LOC106570622, Scavenger receptor cysteine-rich type 1 protein M130 isoform X1 in Salmo salar

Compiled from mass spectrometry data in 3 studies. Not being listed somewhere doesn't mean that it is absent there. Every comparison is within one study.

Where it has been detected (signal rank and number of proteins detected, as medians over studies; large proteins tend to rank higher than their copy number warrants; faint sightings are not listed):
• blood serum: rank 70 of 440 (1 study)
• blood plasma: rank 85 of 370 (1 study)
• pituitary gland: rank 5200 of 9400 (1 study)